## OEP80, Outer envelope protein 80, chloroplastic in Arabidopsis thaliana

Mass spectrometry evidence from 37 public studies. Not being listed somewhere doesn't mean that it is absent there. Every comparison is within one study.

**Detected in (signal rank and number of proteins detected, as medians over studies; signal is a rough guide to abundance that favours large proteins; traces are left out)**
• rosette — no. 950 of 4600 (2 studies, 500 to 1400)
• leaf epidermis — no. 1200 of 3700 (1 study)
• leaf epidermis (Arabidopsis thaliana with Fusarium graminearum) — no. 1500 of 3600 (1 study)
• cultured cells — no. 1700 of 5100 (2 studies, 1600 to 1900)
• dry seed — no. 1400 of 2800 (1 study)
• seed — no. 2300 of 7800 (1 study)
• seedling — no. 1800 of 4500 (12 studies, middle half 1500 to 2100)
• shoot — no. 2200 of 5200 (4 studies, 1100 to 2600)
• leaf — no. 1900 of 3500 (4 studies, 1600 to 2500)
• root — no. 3100 of 6600 (5 studies, 1900 to 4300)
• whole plant — no. 2900 of 4600 (5 studies, 2000 to 5100)

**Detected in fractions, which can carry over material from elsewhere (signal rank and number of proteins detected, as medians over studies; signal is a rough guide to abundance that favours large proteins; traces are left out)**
• leaf, chloroplasts — no. 360 of 1400 (1 study)
• inflorescence, nuclei-enriched extract — no. 760 of 3200 (1 study)
• seed, polysomes — no. 1200 of 5300 (1 study)
• root, plasma membrane — no. 1200 of 4800 (1 study)

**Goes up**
• leaves of 28-day-old Arabidopsis thaliana plants | pNHP1 line vs wild type | 1.9× (n=3)
• leaves of 28-day-old Arabidopsis thaliana plants | pNHP2 line vs wild type | 2× (n=3)
• whole seedlings of Arabidopsis thaliana Col-0 grown 3 days in the dark | 96 h white light vs 0 h (etiolated) | 3.4× (n=3)

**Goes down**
• leaves of 5-week-old Arabidopsis thaliana Col-0 plants | 8 h high light vs normal light | 2.1× (n=4)
• seedlings of Arabidopsis thaliana Col-0 | gun1-101 clpc1 double mutant (20 days) vs wild type (11 days) | 1.6× (n=3)
• Arabidopsis thaliana Col-0 plants | nitrogen starvation vs control with nitrogen | 4.2× (n=4)
• Arabidopsis thaliana plants | nitrogen starvation vs control with nitrogen, in atg7 knockout | 1.7× (n=4)
• Arabidopsis thaliana plants | carbon starvation vs control with carbon, in atg8 nine-gene mutant | 1.9× (n=4)
• Arabidopsis thaliana plants | nitrogen starvation vs control with nitrogen, in atg8 nine-gene mutant | 3.2× (n=4)